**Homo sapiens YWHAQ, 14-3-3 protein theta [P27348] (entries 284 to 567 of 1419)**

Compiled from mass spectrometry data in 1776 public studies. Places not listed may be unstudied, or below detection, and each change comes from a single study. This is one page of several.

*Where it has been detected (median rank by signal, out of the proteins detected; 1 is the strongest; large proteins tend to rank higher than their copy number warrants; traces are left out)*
- skin mast cells; #170 of 2900 (1 study)
- seminal vesicle; #130 of 1800 (1 study)
- amnion; #140 of 2100 (1 study)
- RPMI-8226 cells; #220 of 4900 (3 studies, 200 to 380)
- HCA2 fibroblasts; #140 of 2000 (1 study)
- tonsil; #190 of 3600 (2 studies, 170 to 210)
- PNT1A cells; #230 of 5300 (1 study)
- AsPC-1 cells; #200 of 4000 (3 studies, 85 to 730)
- HEK293 cells; #230 of 5300 (54 studies, middle half 170 to 320)
- ACHN cells; #190 of 3400 (1 study)
- UM-UC-3 cells; #210 of 4100 (2 studies, 110 to 310)
- OCI cells; #170 of 2900 (1 study)
- renal proximal tubular epithelial cells; #280 of 7500 (1 study)
- CD34+ bone marrow cells; #210 of 4100 (1 study)
- Kasumi-1 cells; #220 of 4500 (3 studies, 180 to 320)
- T-REx-293 cells; #280 of 7100 (2 studies, 120 to 430)
- skin fibroblasts; #210 of 3900 (10 studies, middle half 100 to 260)
- HSB-2 cells; #190 of 3300 (1 study)
- articular chondrocytes; #210 of 4000 (2 studies, 11 to 400)
- SK-HEP-1 cells; #200 of 3600 (1 study)
- brain microvascular endothelial cells; #230 of 4900 (5 studies, 120 to 350)
- mesenchymal stem cells; #230 of 4800 (4 studies, 160 to 320)
- Caco-2 cells; #220 of 4500 (7 studies, 48 to 400)
- hTERT-BJ-5ta fibroblasts; #160 of 2300 (1 study)
- 2102Ep cells; #190 of 3200 (1 study)
- enteroids; #260 of 6300 (1 study)
- SW620 cells; #240 of 5000 (6 studies, 140 to 260)
- trophoblast stem cells; #220 of 4400 (1 study)
- chronic lymphocytic leukemia cells; #210 of 3800 (3 studies, 210 to 550)
- iPSC-derived astrocytes (Homo sapiens with JC polyomavirus); #290 of 7600 (1 study)
- ME-1 cells; #260 of 5800 (1 study)
- CD4+ T cells; #240 of 5200 (4 studies, 110 to 1200)
- naive B cells; #190 of 3300 (2 studies, 160 to 230)
- U1 cells (Homo sapiens with Human immunodeficiency virus 1); #270 of 6400 (1 study)
- JSQ-3 cells; #190 of 3300 (1 study)
- U2OS cells; #240 of 4800 (20 studies, middle half 190 to 420)
- prostate cancer organoids; #290 of 7100 (1 study)
- OCI-Ly1 cells; #300 of 7900 (1 study)
- dermal lymphatic endothelial cells; #230 of 4600 (1 study)
- fibroblasts; #260 of 5700 (6 studies, 140 to 2200)
- LN-229 cells; #150 of 2000 (2 studies, 77 to 230)
- CD34+ hematopoietic stem/progenitor cells; #290 of 7000 (1 study)
- ALL-SIL cells; #200 of 3300 (1 study)
- SK-BR-3 cells; #260 of 5600 (3 studies, 120 to 520)
- fibroblasts (Homo sapiens with Murine respirovirus); #300 of 7300 (1 study)
- HD-MB03 cells; #230 of 4300 (2 studies, 48 to 410)
- BT40 cells; #240 of 4600 (1 study)
- N/TERT keratinocytes; #240 of 4700 (1 study)
- SK-N-SH cells (Homo sapiens with Japanese encephalitis virus); #200 of 3200 (1 study)
- iPSC-derived myoblasts; #260 of 5700 (1 study)
- OMM2.5 cells; #200 of 3400 (1 study)
- SUIT-2 cells; #170 of 2300 (2 studies, 160 to 170)
- epidermis of skin equivalent; #210 of 3700 (1 study)
- occipital cortex; #220 of 3800 (1 study)
- hepatocyte-like cells; #200 of 3300 (1 study)
- CCRF-CEM cells; #210 of 3600 (1 study)
- cartilage chondrocytes; #200 of 3100 (1 study)
- T24 cells; #230 of 4400 (4 studies, 100 to 280)
- EOL-1 cells; #270 of 5900 (1 study)
- OE19 cells; #200 of 3200 (1 study)
- pancreatic duct-like organoids; #260 of 5200 (2 studies, 110 to 400)
- NCI-H1975 cells; #260 of 5500 (2 studies, 160 to 370)
- EBC-1 cells; #250 of 5000 (2 studies, 140 to 360)
- hematopoietic stem cells; #210 of 3500 (1 study)
- HEL92.1.7 cells; #280 of 5800 (1 study)
- reticulocytes; #120 of 1200 (1 study)
- skin-derived mast cells; #230 of 4100 (1 study)
- OCI-AML2 cells; #260 of 5200 (2 studies, 140 to 380)
- frontal cortex; #220 of 3500 (6 studies, 160 to 560)
- KG-1a cells; #280 of 6000 (1 study)
- A673 cells; #280 of 5900 (2 studies, 190 to 370)
- 143B cells; #240 of 4500 (1 study)
- Capan-2 cells; #180 of 2400 (3 studies, 120 to 220)
- DAOY cells; #280 of 5900 (2 studies, 160 to 410)
- A549 cells (Homo sapiens with Severe acute respiratory syndrome coronavirus 2); #230 of 4100 (4 studies, 130 to 270)
- renal proximal tubular epithelial cells (Homo sapiens with BK polyomavirus); #320 of 7500 (1 study)
- liver sinusoidal endothelial cells; #300 of 6800 (1 study)
- HCT116 cells; #260 of 4900 (33 studies, middle half 180 to 330)
- SKM-1 cells; #280 of 6000 (1 study)
- A549 cells (Homo sapiens with Human adenovirus C serotype 5); #280 of 5600 (1 study)
- colon submucosa/wall; #200 of 3000 (1 study)
- MV4-11 cells; #300 of 6300 (6 studies, 210 to 480)
- bone marrow leukemic blasts; #170 of 2200 (1 study)
- peripheral blood leukocytes; #240 of 4100 (1 study)
- SK-MEL-239 cells; #260 of 4700 (1 study)
- endothelial colony forming cells; #340 of 8300 (1 study)
- adipose tissue mast cells; #200 of 3000 (1 study)
- pancreatic tumor; #270 of 5100 (4 studies, 240 to 340)
- CFPAC-1 cells; #180 of 2200 (2 studies, 170 to 180)
- low-density neutrophils; #220 of 3200 (1 study)
- infrarenal aorta; #180 of 2300 (1 study)
- ascending colon; #180 of 2300 (1 study)
- KG-1 cells; #290 of 6000 (1 study)
- prostate cancer cells; #320 of 7100 (3 studies, 310 to 800)
- HPDE cells; #190 of 2500 (1 study)
- PeTa cells; #230 of 3700 (1 study)
- imBMEP-A cells; #220 of 3500 (1 study)
- PC-3 cells; #290 of 5800 (10 studies, middle half 210 to 370)
- WM239A cells; #320 of 7200 (1 study)
- WPMY-1 cells; #210 of 3100 (1 study)
- H1944 cells; #200 of 2700 (1 study)
- Panc 10.05 cells; #280 of 5500 (1 study)
- HEK293T cells; #260 of 4700 (48 studies, middle half 170 to 350)
- NBL-S cells; #240 of 3900 (1 study)
- NB4 cells; #270 of 4900 (2 studies, 260 to 290)
- coronary artery smooth muscle cells; #230 of 3600 (2 studies, 200 to 270)
- KM12C cells; #320 of 6800 (1 study)
- KM12SM cells; #320 of 6700 (1 study)
- A549 cells (Homo sapiens with Influenza A virus); #330 of 7100 (4 studies, 84 to 870)
- MDA-MB-231 cells; #250 of 4100 (40 studies, middle half 140 to 390)
- RT-112 cells; #200 of 2600 (2 studies, 64 to 330)
- SF188 cells; #210 of 2800 (1 study)
- Flp-In T-REx 293 cells; #360 of 8300 (1 study)
- K562 cells; #300 of 5900 (24 studies, middle half 200 to 420)
- LS180 cells; #410 of 11000 (1 study)
- CaOV3 cells; #280 of 5000 (1 study)
- ES-2 cells; #280 of 4800 (1 study)
- RERF-LC-KJ cells; #230 of 3300 (1 study)
- SK-N-SH cells; #230 of 3300 (1 study)
- DKFZ-BT66 cells; #300 of 5700 (1 study)
- HLE-B3 cells; #270 of 4600 (1 study)
- substantia nigra; #230 of 3200 (4 studies, 150 to 260)
- THP-1 cells (Homo sapiens with Mycobacterium marinum); #220 of 3100 (1 study)
- MOLT-16 cells; #230 of 3400 (1 study)
- femoral artery; #240 of 3600 (1 study)
- SK-N-SH cells (Homo sapiens with West Nile virus); #230 of 3200 (1 study)
- blood platelets; #210 of 2600 (4 studies, 180 to 280)
- SUM159PT cells; #300 of 5600 (6 studies, 170 to 540)
- meibomian gland carcinoma cells; #250 of 3800 (1 study)
- HPAC cells; #200 of 2400 (3 studies, 180 to 360)
- A549-hACE2 cells; #340 of 6700 (1 study)
- fibroblasts (Homo sapiens with human cytomegalovirus); #330 of 6600 (1 study)
- T-ALL cells; #280 of 4800 (2 studies, 200 to 370)
- LS174T cells; #280 of 4700 (2 studies, 230 to 340)
- iPSC-derived retinal pigment epithelium; #360 of 7600 (1 study)
- colon mucosa; #250 of 3700 (4 studies, 210 to 370)
- cardiac endothelial cells; #380 of 8400 (1 study)
- MM.1S cells; #310 of 5600 (8 studies, middle half 210 to 410)
- RKO cells; #300 of 5200 (9 studies, middle half 200 to 830)
- colorectal tumor; #260 of 4000 (5 studies, 180 to 500)
- NCI-H660 cells; #410 of 9500 (1 study)
- HL-60 cells; #280 of 4600 (6 studies, 140 to 530)
- VCaP cells; #330 of 6300 (2 studies, 180 to 480)
- A549-hACE2 cells (Homo sapiens with Severe acute respiratory syndrome coronavirus 2); #340 of 6700 (1 study)
- IGROV1 cells; #300 of 5200 (1 study)
- iPSC-derived cardiac cells; #350 of 6800 (1 study)
- DLD-1 cells; #260 of 3800 (9 studies, middle half 170 to 290)
- MEG-01 cells; #360 of 7300 (2 studies, 140 to 580)
- SK-N-SH cells (Homo sapiens with Severe acute respiratory syndrome coronavirus 2); #290 of 4600 (1 study)
- MUTZ-3 cells; #270 of 4200 (1 study)
- HUVEC; #330 of 6000 (7 studies, 80 to 620)
- NB1 cells; #390 of 8300 (2 studies, 120 to 650)
- white matter; #190 of 2000 (6 studies, 66 to 460)
- embryo; #150 of 1200 (1 study)
- EA.hy926 cells; #380 of 7900 (2 studies, 270 to 490)
- gastric cancer cell lines; #370 of 7500 (1 study)
- THP-1 macrophages; #240 of 3200 (11 studies, middle half 190 to 400)
- ileum; #260 of 3500 (1 study)
- ChiPS4 cells; #270 of 3900 (1 study)
- LM3 cells; #320 of 5300 (1 study)
- temporal lobe; #270 of 3800 (1 study)
- pheochromocytoma cells; #260 of 3600 (1 study)
- aortic endothelial cells; #350 of 6100 (2 studies, 250 to 450)
- iPSC-derived cardiomyocyte differentiation culture; #290 of 4400 (1 study)
- iPSC-derived neural stem cells; #170 of 1500 (1 study)
- SCC61 cells; #260 of 3300 (1 study)
- PL-21 cells; #340 of 5700 (1 study)
- intestinal organoid monolayers (Homo sapiens with microbial community); #360 of 6300 (1 study)
- cartilage; #110 of 620 (1 study)
- PC-3 and PC-3M cells; #230 of 2600 (1 study)
- retinal pigment epithelium; #380 of 7100 (1 study)
- SCC13 cells; #300 of 4400 (1 study)
- HT-29 cells; #380 of 7100 (6 studies, 170 to 1200)
- choroid plexus organoids; #360 of 6300 (1 study)
- naive T cells; #340 of 5400 (1 study)
- BT12 cells; #220 of 2400 (1 study)
- MKN cells; #220 of 2200 (1 study)
- Calu-3 cells (Homo sapiens with Severe acute respiratory syndrome coronavirus 2); #390 of 7400 (4 studies, 140 to 1100)
- PLB-985 cells; #350 of 5900 (1 study)
- HCC1937 cells; #290 of 4100 (1 study)
- glioblastoma; #270 of 3400 (8 studies, middle half 110 to 310)
- bone marrow; #290 of 3800 (2 studies, 170 to 400)
- SUIT-2.028 cells; #190 of 1700 (1 study)
- ovarian clear cell carcinoma cells; #360 of 6100 (1 study)
- triple-negative breast cancer cells; #220 of 2300 (1 study)
- tumor pericytes; #350 of 5600 (1 study)
- iPSC-derived cardiomyocytes; #320 of 4600 (8 studies, middle half 210 to 410)
- subplate; #130 of 830 (1 study)
- placenta; #190 of 1600 (3 studies, 110 to 940)
- CuFi-5 cells; #280 of 3700 (1 study)
- thyroid; #210 of 1900 (3 studies, 24 to 280)
- HK-2 cells (Homo sapiens with Severe acute respiratory syndrome coronavirus 2); #310 of 4300 (1 study)
- H4 cells; #340 of 5100 (1 study)
- Hs 766T cells; #230 of 2400 (2 studies, 190 to 270)
- cerebellar cortex; #160 of 1100 (2 studies)
- microglia; #400 of 7200 (1 study)
- kidney organoids; #290 of 3800 (2 studies, 270 to 320)
- iPSC-derived skeletal muscle cells; #160 of 1200 (1 study)
- aortic valve; #300 of 3800 (1 study)
- H1792 cells; #260 of 2900 (1 study)
- esophagus; #250 of 2800 (6 studies, 180 to 460)
- DU145 cells; #380 of 6200 (2 studies, 310 to 450)
- Caki-1 cells; #230 of 2200 (3 studies, 32 to 240)
- bronchial epithelial cells (Homo sapiens with Severe acute respiratory syndrome coronavirus 2); #360 of 5400 (1 study)
- ReN-derived astrocytes; #240 of 2300 (1 study)
- endometrial organoids; #160 of 1100 (1 study)
- Mono-Mac-6 cells; #380 of 6000 (1 study)
- embryoid bodies; #420 of 7200 (1 study)
- Huh-7 Lunet cells; #260 of 2700 (1 study)
- jejunal enterocytes; #390 of 6200 (1 study)
- spinal cord; #140 of 820 (1 study)
- anterior lens capsule; #360 of 5500 (1 study)
- HEL cells; #360 of 5500 (1 study)
- blood outgrowth endothelial cells; #450 of 8300 (1 study)
- iPSC-derived neural stem cells (Homo sapiens with Dengue virus); #190 of 1500 (1 study)
- NCI-H929 cells; #460 of 8500 (1 study)
- gingiva; #190 of 1400 (1 study)
- bone marrow mesenchymal stem cells; #310 of 4000 (3 studies, 140 to 1500)
- MCF10A cells; #290 of 3400 (11 studies, middle half 200 to 400)
- OCI-AML3 cells; #330 of 4300 (3 studies, 250 to 430)
- stratum corneum; #300 of 3500 (1 study)
- MKL-1 cells (Homo sapiens with Merkel cell polyomavirus); #310 of 3900 (1 study)
- T47D cells; #330 of 4300 (8 studies, middle half 210 to 810)
- NLF cells; #300 of 3600 (1 study)
- transplanted colon organoids; #350 of 4700 (1 study)
- stem cell-derived islets; #350 of 4700 (1 study)
- platelets; #280 of 3100 (7 studies, 130 to 480)
- pericytes (Homo sapiens with Severe acute respiratory syndrome coronavirus 2); #410 of 6500 (1 study)
- dermal interstitial fluid; #180 of 1300 (1 study)
- lung; #270 of 2900 (10 studies, middle half 180 to 350)
- Caco-2 cells (Homo sapiens with Severe acute respiratory syndrome coronavirus 2); #360 of 5100 (4 studies, 250 to 660)
- lung tumor; #350 of 4700 (5 studies, 230 to 780)
- 22Rv1 cells; #360 of 5100 (9 studies, middle half 270 to 680)
- SaOS-2 cells; #380 of 5400 (2 studies, 82 to 670)
- SGBS preadipocytes; #260 of 2600 (1 study)
- Huh7 cells; #420 of 6500 (14 studies, middle half 220 to 580)
- lung endothelial cells; #480 of 8500 (1 study)
- bone marrow mesenchymal stromal cells; #360 of 4800 (2 studies, 250 to 470)
- bronchial epithelial cells (Homo sapiens with Severe acute respiratory syndrome-related coronavirus); #380 of 5400 (1 study)
- Tig120 fibroblasts; #300 of 3500 (1 study)
- HepG2 cells; #400 of 5800 (21 studies, middle half 220 to 560)
- 293T cells; #380 of 5400 (2 studies, 310 to 450)
- 1411H cells; #240 of 2100 (1 study)
- prostate; #260 of 2500 (5 studies, 110 to 620)
- melanoma; #450 of 7300 (3 studies, 30 to 1300)
- left ventricle myocardium; #270 of 2700 (3 studies, 260 to 450)
- ARPE-19 cells; #430 of 6600 (2 studies, 360 to 490)
- brain endothelial cells; #490 of 8500 (1 study)
- colon goblet cells; #440 of 6800 (1 study)
- umbilical cord blood; #250 of 2200 (1 study)
- naive pluripotent stem cells; #350 of 4300 (1 study)
- CD8+ T cell clones; #280 of 2800 (1 study)
- trophectoderm stem cells; #290 of 3000 (1 study)
- THP-1 cells; #360 of 4400 (20 studies, middle half 230 to 730)
- kidney endothelial cells; #490 of 8500 (1 study)
- SU-DIPGXIII cells; #270 of 2600 (1 study)
- Ishikawa cells; #390 of 5400 (2 studies, 320 to 460)
- macrophages; #320 of 3600 (2 studies, 290 to 350)
- Huh1 cells; #410 of 5900 (2 studies, 360 to 460)
- bone marrow reticulocytes; #220 of 1700 (1 study)
- MOLM-13 cells; #380 of 4800 (4 studies, 230 to 500)
- liver endothelial cells; #500 of 8400 (1 study)
- Calu-3 cells; #470 of 7400 (2 studies, 140 to 790)
- tear fluid; #250 of 2100 (8 studies, middle half 190 to 330)
- medulloblastoma; #470 of 7700 (2 studies, 96 to 850)
- mammary xenograft tumor (Homo sapiens with Mus musculus); #490 of 8100 (1 study)
- C1R cells; #260 of 2200 (1 study)
- gingival epithelial cells; #180 of 1100 (1 study)
- LM2 cells; #470 of 7400 (1 study)
- pericytes (Homo sapiens with Human immunodeficiency virus 1 with Severe acute respiratory syndrome coronavirus 2); #440 of 6500 (1 study)
- MM6 cells; #420 of 5900 (1 study)
- SD-1 cells; #420 of 5700 (1 study)
- tear fluid and conjunctival cells; #180 of 1100 (1 study)
- low-grade serous ovarian carcinoma cell lines; #410 of 5500 (1 study)
- HFFF-TERT fibroblasts (Homo sapiens with Vaccinia virus); #460 of 6900 (2 studies, 330 to 590)
- SIG-M5 cells; #420 of 5800 (1 study)
- placental villi; #320 of 3200 (1 study)
- esophageal epithelium; #280 of 2500 (1 study)
- A2780 cells; #440 of 6100 (4 studies, 290 to 870)
- SK-OV-3 cells; #350 of 3900 (5 studies, 200 to 480)
- SW1710 cells; #280 of 2500 (1 study)
- 293T cells (Homo sapiens with Severe acute respiratory syndrome coronavirus 2); #490 of 7600 (1 study)
- LNCaP cells; #400 of 5000 (8 studies, middle half 310 to 450)
- follicular fluid; #180 of 980 (1 study)